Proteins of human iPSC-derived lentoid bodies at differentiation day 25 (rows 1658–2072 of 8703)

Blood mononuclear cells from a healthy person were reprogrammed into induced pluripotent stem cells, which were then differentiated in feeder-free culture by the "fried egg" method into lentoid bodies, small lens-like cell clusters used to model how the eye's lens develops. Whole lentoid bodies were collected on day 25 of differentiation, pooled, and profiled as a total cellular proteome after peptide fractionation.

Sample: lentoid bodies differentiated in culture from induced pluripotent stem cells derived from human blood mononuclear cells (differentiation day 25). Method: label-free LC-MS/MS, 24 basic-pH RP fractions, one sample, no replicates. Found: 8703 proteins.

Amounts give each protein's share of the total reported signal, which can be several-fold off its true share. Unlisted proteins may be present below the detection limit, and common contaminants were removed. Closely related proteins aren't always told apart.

| gene | protein id | amount (ppm) |
| --- | --- | --- |
| LGALS3BP | Q08380 | 93 |
| OGA | O60502 | 93 |
| PPP3CA | Q08209 | 93 |
| USP24 | Q9UPU5 | 93 |
| BRD4 | O60885 | 93 |
| BAZ1B | Q9UIG0 | 93 |
| U2SURP | O15042 | 93 |
| GALNT2 | Q10471 | 92 |
| LAMA4 | Q16363 | 92 |
| SERPINB1 | P30740 | 92 |
| PRPF31 | Q8WWY3 | 92 |
| CHORDC1 | Q9UHD1 | 92 |
| ITM2C | Q9NQX7 | 92 |
| DPP4 | P27487 | 91 |
| NT5E | P21589 | 91 |
| ALDH1L2 | Q3SY69 | 91 |
| EIF2B1 | Q14232 | 91 |
| UBE2O | Q9C0C9 | 91 |
| NUP85 | Q9BW27 | 91 |
| NCLN | Q969V3 | 91 |
| DNAJC10 | Q8IXB1 | 91 |
| PYCR2 | Q96C36 | 91 |
| USP10 | Q14694 | 91 |
| ARAP1 | Q96P48 | 91 |
| MAMDC2 | Q7Z304 | 90 |
| ELP1 | O95163 | 90 |
| PRKAA1 | Q13131 | 90 |
| MAP1LC3B/MAP1LC3B2 | Q9GZQ8 | 90 |
| AHCTF1 | Q8WYP5 | 90 |
| WDR12 | Q9GZL7 | 90 |
| THUMPD1 | Q9NXG2 | 90 |
| ASNS | P08243 | 90 |
| SNX5 | Q9Y5X3 | 89 |
| NRP2 | O60462 | 89 |
| NSDHL | Q15738 | 89 |
| NUP160 | Q12769 | 89 |
| SPART | Q8N0X7 | 89 |
| SH3GLB1 | Q9Y371 | 89 |
| MOB4 | Q9Y3A3 | 89 |
| XPO5 | Q9HAV4 | 89 |
| GNAI3 | P08754 | 89 |
| NFKB2 | Q00653 | 89 |
| RHOG | P84095 | 88 |
| CSTF1 | Q05048 | 88 |
| KPNA4 | O00629 | 88 |
| ACAA1 | P09110 | 88 |
| TMEM214 | Q6NUQ4 | 88 |
| CROCC | Q5TZA2 | 88 |
| DAD1 | P61803 | 88 |
| NIT1 | Q86X76 | 88 |
| DHX30 | Q7L2E3 | 88 |
| SMARCA1 | P28370 | 88 |
| SORBS3 | O60504 | 88 |
| SVEP1 | Q4LDE5 | 88 |
| ISG15 | P05161 | 88 |
| LRPAP1 | P30533 | 88 |
| PTMA | P06454 | 87 |
| WASHC5 | Q12768 | 87 |
| PSMA2 | P25787 | 87 |
| ATP5MF | P56134 | 87 |
| ABCF2 | Q9UG63 | 87 |
| PLCD1 | P51178 | 87 |
| ADNP | Q9H2P0 | 87 |
| SEC24B | O95487 | 87 |
| NCOA5 | Q9HCD5 | 87 |
| POGLUT3 | Q7Z4H8 | 87 |
| EPB41L3 | Q9Y2J2 | 87 |
| NT5C2 | P49902 | 87 |
| TBCE | Q15813 | 87 |
| SCUBE3 | Q8IX30 | 87 |
| SH3GL1 | Q99961 | 87 |
| RPS29 | P62273 | 87 |
| EIF2A | Q9BY44 | 87 |
| CEBPZ | Q03701 | 86 |
| RPL38 | P63173 | 86 |
| PRKRA | O75569 | 86 |
| SUPT6H | Q7KZ85 | 86 |
| SNX6 | Q9UNH7 | 86 |
| RPL31 | P62899 | 86 |
| RABGAP1 | Q9Y3P9 | 86 |
| SAMM50 | Q9Y512 | 86 |
| SLC25A1 | P53007 | 86 |
| ANPEP | P15144 | 86 |
| ME2 | P23368 | 86 |
| TFRC | P02786 | 86 |
| SEPTIN6 | Q14141 | 86 |
| GOLM1 | Q8NBJ4 | 86 |
| UNC45A | Q9H3U1 | 86 |
| COG3 | Q96JB2 | 86 |
| ALDH1A1 | P00352 | 86 |
| HOOK3 | Q86VS8 | 86 |
| NME4 | O00746 | 85 |
| VIL1 | P09327 | 85 |
| IGFBP2 | P18065 | 85 |
| UBE2M | P61081 | 85 |
| TMEM165 | Q9HC07 | 85 |
| BDH2 | Q9BUT1 | 85 |
| TCAF1 | Q9Y4C2 | 85 |
| GTPBP1 | O00178 | 85 |
| ALDH3A2 | P51648 | 85 |
| GPD2 | P43304 | 85 |
| MTA2 | O94776 | 85 |
| CLTA | P09496 | 85 |
| CDK17 | Q00537 | 85 |
| PSIP1 | O75475 | 85 |
| RFC5 | P40937 | 85 |
| AQR | O60306 | 85 |
| NDUFS3 | O75489 | 85 |
| KDM1A | O60341 | 85 |
| FAT3 | Q8TDW7 | 84 |
| HSD17B12 | Q53GQ0 | 84 |
| SDF4 | Q9BRK5 | 84 |
| FOCAD | Q5VW36 | 84 |
| MDC1 | Q14676 | 84 |
| AAK1 | Q2M2I8 | 84 |
| RBBP7 | Q16576 | 84 |
| MTA1 | Q13330 | 84 |
| LANCL1 | O43813 | 84 |
| TOMM22 | Q9NS69 | 84 |
| MRE11 | P49959 | 84 |
| NUDCD1 | Q96RS6 | 84 |
| LEMD2 | Q8NC56 | 84 |
| ARFGAP3 | Q9NP61 | 84 |
| PCCA | P05165 | 83 |
| TIMM44 | O43615 | 83 |
| YAP1 | P46937 | 83 |
| NRDC | O43847 | 83 |
| OGT | O15294 | 83 |
| PFDN4 | Q9NQP4 | 83 |
| SEPTIN8 | Q92599 | 83 |
| PDCD6 | O75340 | 83 |
| NIT2 | Q9NQR4 | 83 |
| EPS8 | Q12929 | 83 |
| PRKAG1 | P54619 | 83 |
| ARIH1 | Q9Y4X5 | 83 |
| PPM1G | O15355 | 83 |
| ISOC1 | Q96CN7 | 83 |
| EPB41 | P11171 | 82 |
| TRIM25 | Q14258 | 82 |
| ZW10 | O43264 | 82 |
| ARL1 | P40616 | 82 |
| DHX38 | Q92620 | 82 |
| UBA7 | P41226 | 82 |
| ELOC | Q15369 | 82 |
| PRPF40A | O75400 | 81 |
| SEC11A | P67812 | 81 |
| COX4I1 | P13073 | 81 |
| MOB1A | Q9H8S9 | 81 |
| PITRM1 | Q5JRX3 | 81 |
| CCDC22 | O60826 | 81 |
| FNDC3B | Q53EP0 | 81 |
| CAMK2G | Q13555 | 81 |
| CLU | P10909 | 81 |
| PPA2 | Q9H2U2 | 81 |
| APP | P05067 | 81 |
| MYO18A | Q92614 | 81 |
| PDAP1 | Q13442 | 81 |
| ABI1 | Q8IZP0 | 81 |
| GMPPA | Q96IJ6 | 81 |
| CSK | P41240 | 81 |
| SCP2 | P22307 | 81 |
| PBDC1 | Q9BVG4 | 81 |
| CPSF1 | Q10570 | 81 |
| TYMP | P19971 | 81 |
| PRPSAP2 | O60256 | 81 |
| NRBP1 | Q9UHY1 | 80 |
| ABCD3 | P28288 | 80 |
| RRM1 | P23921 | 80 |
| EIF3J | O75822 | 80 |
| SLIRP | Q9GZT3 | 80 |
| ILVBL | A1L0T0 | 80 |
| SACM1L | Q9NTJ5 | 80 |
| ITIH5 | Q86UX2 | 80 |
| JAK1 | P23458 | 80 |
| RHOT2 | Q8IXI1 | 80 |
| PPFIA1 | Q13136 | 80 |
| HADH | Q16836 | 80 |
| GEMIN5 | Q8TEQ6 | 79 |
| HIKESHI | Q53FT3 | 79 |
| FKBP15 | Q5T1M5 | 79 |
| LUZP1 | Q86V48 | 79 |
| GJA1 | P17302 | 79 |
| FMNL3 | Q8IVF7 | 79 |
| DCTN3 | O75935 | 79 |
| CLINT1 | Q14677 | 79 |
| SRP54 | P61011 | 79 |
| DNMT3A | Q9Y6K1 | 79 |
| ARHGEF17 | Q96PE2 | 79 |
| RBM39 | Q14498 | 79 |
| TM9SF4 | Q92544 | 78 |
| APPL2 | Q8NEU8 | 78 |
| PPP1R8 | Q12972 | 78 |
| TES | Q9UGI8 | 78 |
| UQCRB | P14927 | 78 |
| WASHC4 | Q2M389 | 78 |
| SNX1 | Q13596 | 78 |
| SIN3A | Q96ST3 | 78 |
| DHRS7 | Q9Y394 | 78 |
| NDUFV1 | P49821 | 78 |
| GNPNAT1 | Q96EK6 | 78 |
| AKT1 | P31749 | 78 |
| AGO2 | Q9UKV8 | 78 |
| TUBG1 | P23258 | 78 |
| BPNT1 | O95861 | 78 |
| AP1G1 | O43747 | 77 |
| ZFR | Q96KR1 | 77 |
| BCAS2 | O75934 | 77 |
| MYADM | Q96S97 | 77 |
| TRRAP | Q9Y4A5 | 77 |
| FSTL1 | Q12841 | 77 |
| SMAP | O00193 | 77 |
| ERC1 | Q8IUD2 | 77 |
| EXOC3 | O60645 | 77 |
| GORASP2 | Q9H8Y8 | 77 |
| ALAD | P13716 | 77 |
| ENDOD1 | O94919 | 77 |
| DNMBP | Q6XZF7 | 77 |
| PPME1 | Q9Y570 | 77 |
| ITPR1 | Q14643 | 77 |
| ACAT1 | P24752 | 76 |
| EPN2 | O95208 | 76 |
| NPTN | Q9Y639 | 76 |
| ACADM | P11310 | 76 |
| CGNL1 | Q0VF96 | 76 |
| NDUFB9 | Q9Y6M9 | 76 |
| WDR4 | P57081 | 76 |
| PIGT | Q969N2 | 76 |
| TOM1 | O60784 | 76 |
| TMX3 | Q96JJ7 | 76 |
| LAS1L | Q9Y4W2 | 76 |
| PRPF3 | O43395 | 76 |
| ALDH16A1 | Q8IZ83 | 76 |
| DOCK6 | Q96HP0 | 76 |
| HS1BP3 | Q53T59 | 76 |
| CUL4A | Q13619 | 76 |
| NCOA3 | Q9Y6Q9 | 76 |
| VPS35L | Q7Z3J2 | 76 |
| AIMP2 | Q13155 | 76 |
| TMEM263 | Q8WUH6 | 76 |
| LUC7L3 | O95232 | 76 |
| UHRF1 | Q96T88 | 76 |
| RAB13 | P51153 | 76 |
| CSTF3 | Q12996 | 76 |
| ACOT9 | Q9Y305 | 75 |
| PSMF1 | Q92530 | 75 |
| NDUFA8 | P51970 | 75 |
| MTHFD1L | Q6UB35 | 75 |
| METAP1 | P53582 | 75 |
| TMT1A | Q9H8H3 | 75 |
| VBP1 | P61758 | 75 |
| HMOX2 | P30519 | 75 |
| FNTA | P49354 | 75 |
| FECH | P22830 | 75 |
| GIGYF2 | Q6Y7W6 | 74 |
| NPM3 | O75607 | 74 |
| CSNK2B | P67870 | 74 |
| NIPSNAP1 | Q9BPW8 | 74 |
| WASHC2A | Q641Q2 | 74 |
| KPNA2 | P52292 | 74 |
| RPL34 | P49207 | 74 |
| MAP4K4 | O95819 | 74 |
| TUBB2A | Q13885 | 74 |
| EDF1 | O60869 | 74 |
| HK2 | P52789 | 74 |
| MDN1 | Q9NU22 | 74 |
| TBC1D25 | Q3MII6 | 74 |
| VPS36 | Q86VN1 | 74 |
| RBM10 | P98175 | 74 |
| NUP188 | Q5SRE5 | 74 |
| RBM17 | Q96I25 | 73 |
| AASDHPPT | Q9NRN7 | 73 |
| ATP5ME | P56385 | 73 |
| PKN2 | Q16513 | 73 |
| AGFG1 | P52594 | 73 |
| DIABLO | Q9NR28 | 73 |
| DHX36 | Q9H2U1 | 73 |
| SMARCE1 | Q969G3 | 73 |
| PGAM5 | Q96HS1 | 73 |
| BHMT | Q93088 | 73 |
| GOPC | Q9HD26 | 73 |
| NUP54 | Q7Z3B4 | 73 |
| PUDP | Q08623 | 73 |
| BAG2 | O95816 | 73 |
| MYLK | Q15746 | 73 |
| VAC14 | Q08AM6 | 73 |
| NDUFA5 | Q16718 | 73 |
| TST | Q16762 | 73 |
| OCIAD1 | Q9NX40 | 73 |
| UBQLN4 | Q9NRR5 | 73 |
| TTC38 | Q5R3I4 | 73 |
| PON2 | Q15165 | 73 |
| TBC1D15 | Q8TC07 | 73 |
| EXOSC10 | Q01780 | 72 |
| RNF40 | O75150 | 72 |
| ARHGAP35 | Q9NRY4 | 72 |
| ARID1B | Q8NFD5 | 72 |
| RELA | Q04206 | 72 |
| GRPEL1 | Q9HAV7 | 72 |
| NXF1 | Q9UBU9 | 72 |
| UTP20 | O75691 | 72 |
| COMMD9 | Q9P000 | 72 |
| MAP2K4 | P45985 | 72 |
| CBS | P35520 | 72 |
| RRAS | P10301 | 72 |
| APPL1 | Q9UKG1 | 72 |
| ATP6V0A1 | Q93050 | 72 |
| PRP4K | Q13523 | 72 |
| PRR14L | Q5THK1 | 72 |
| ZC3HAV1 | Q7Z2W4 | 72 |
| HBS1L | Q9Y450 | 72 |
| MRPL12 | P52815 | 72 |
| WDR77 | Q9BQA1 | 71 |
| SRGAP2 | O75044 | 71 |
| SEH1L | Q96EE3 | 71 |
| CRABP1 | P29762 | 71 |
| ATP6V0D1 | P61421 | 71 |
| AIP | O00170 | 71 |
| UCHL5 | Q9Y5K5 | 71 |
| EXOC4 | Q96A65 | 71 |
| EIF2B3 | Q9NR50 | 71 |
| TRIP10 | Q15642 | 71 |
| SMC2 | O95347 | 71 |
| PAPOLA | P51003 | 71 |
| LSM1 | O15116 | 71 |
| POLR1C | O15160 | 71 |
| PFDN5 | Q99471 | 71 |
| TOMM40 | O96008 | 71 |
| CSNK2A2 | P19784 | 71 |
| TUBGCP2 | Q9BSJ2 | 71 |
| HDAC6 | Q9UBN7 | 71 |
| OLFML3 | Q9NRN5 | 71 |
| SHPK | Q9UHJ6 | 71 |
| ALG2 | Q9H553 | 71 |
| VIRMA | Q69YN4 | 71 |
| USP15 | Q9Y4E8 | 71 |
| PTRH2 | Q9Y3E5 | 71 |
| TRA2A | Q13595 | 71 |
| UBR5 | O95071 | 71 |
| NDRG1 | Q92597 | 70 |
| SUMO1 | P63165 | 70 |
| MAN2A1 | Q16706 | 70 |
| CARM1 | Q86X55 | 70 |
| LYAR | Q9NX58 | 70 |
| VPS26B | Q4G0F5 | 70 |
| FABP4 | P15090 | 70 |
| HTATSF1 | O43719 | 70 |
| PAWR | Q96IZ0 | 70 |
| RPRD1B | Q9NQG5 | 70 |
| ATG7 | O95352 | 70 |
| ATP5MK | Q96IX5 | 70 |
| SUN1 | O94901 | 70 |
| PPP1R9B | Q96SB3 | 70 |
| ZCCHC3 | Q9NUD5 | 70 |
| GNG5 | P63218 | 70 |
| COPS8 | Q99627 | 70 |
| ATAD1 | Q8NBU5 | 69 |
| SNX9 | Q9Y5X1 | 69 |
| YTHDF3 | Q7Z739 | 69 |
| PMVK | Q15126 | 69 |
| STK10 | O94804 | 69 |
| PUM3 | Q15397 | 69 |
| RAB3GAP1 | Q15042 | 69 |
| CPSF3 | Q9UKF6 | 69 |
| CD47 | Q08722 | 69 |
| RNF20 | Q5VTR2 | 69 |
| RTCA | O00442 | 69 |
| EBNA1BP2 | Q99848 | 69 |
| RAB18 | Q9NP72 | 69 |
| STRN | O43815 | 69 |
| SLTM | Q9NWH9 | 69 |
| FAHD1 | Q6P587 | 68 |
| FADS2 | O95864 | 68 |
| PES1 | O00541 | 68 |
| STX7 | O15400 | 68 |
| LIG3 | P49916 | 68 |
| POLD1 | P28340 | 68 |
| GNA13 | Q14344 | 68 |
| INTS3 | Q68E01 | 68 |
| PLEKHA5 | Q9HAU0 | 68 |
| IFT27 | Q9BW83 | 68 |
| DPH5 | Q9H2P9 | 68 |
| DCPS | Q96C86 | 68 |
| SDCBP | O00560 | 68 |
| RABEP1 | Q15276 | 68 |
| CAB39 | Q9Y376 | 68 |
| ACY1 | Q03154 | 68 |
| LMO7 | Q8WWI1 | 68 |
| CCN4 | O95388 | 68 |
| TRMT10C | Q7L0Y3 | 68 |
| ENY2 | Q9NPA8 | 68 |
| FYCO1 | Q9BQS8 | 68 |
| PUM1 | Q14671 | 68 |
| CENPV | Q7Z7K6 | 68 |
| GOLIM4 | O00461 | 68 |
| RAE1 | P78406 | 68 |
| TUT4 | Q5TAX3 | 67 |
| EPM2AIP1 | Q7L775 | 67 |
| MON2 | Q7Z3U7 | 67 |
| ECI2 | O75521 | 67 |
| NDUFA13 | Q9P0J0 | 67 |
| RER1 | O15258 | 67 |
| LSM7 | Q9UK45 | 67 |
| REEP5 | Q00765 | 67 |
| VPS16 | Q9H269 | 67 |
| SMAD3 | P84022 | 67 |
| RAB31 | Q13636 | 67 |
| MAPK3 | P27361 | 67 |
| MAVS | Q7Z434 | 67 |
| FKBP2 | P26885 | 67 |
| SNRPE | P62304 | 67 |
| LEMD3 | Q9Y2U8 | 67 |
| NDUFV2 | P19404 | 67 |
| LIN7C | Q9NUP9 | 67 |
| CES1 | P23141 | 66 |
| EEFSEC | P57772 | 66 |